Ces1dl1 Carboxylic ester hydrolase in Rattus norvegicus

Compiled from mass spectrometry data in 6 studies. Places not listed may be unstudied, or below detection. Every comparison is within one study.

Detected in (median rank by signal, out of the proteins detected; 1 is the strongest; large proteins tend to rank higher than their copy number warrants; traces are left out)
- lung; no. 210 of 7600 (2 studies, 94 to 330)
- testis; no. 310 of 4400 (2 studies, 180 to 440)
- skeletal muscle; no. 640 of 3400 (1 study)
- liver; no. 2000 of 4700 (2 studies, 470 to 3600)
- heart; no. 3200 of 5300 (2 studies, 2000 to 4400)

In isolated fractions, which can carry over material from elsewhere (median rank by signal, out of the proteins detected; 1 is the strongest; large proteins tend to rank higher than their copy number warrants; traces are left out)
- liver, microsomes; no. 230 of 5400 (1 study)

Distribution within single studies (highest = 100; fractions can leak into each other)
- lung 100, testis 56, skeletal muscle 17, kidney 7

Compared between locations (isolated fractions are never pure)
- Rattus norvegicus | lung vs kidney | 13× higher (n=4)
- Rattus norvegicus | leg muscle vs kidney | 2.5× higher (n=4)
- Rattus norvegicus | testis vs kidney | 8.1× higher (n=4)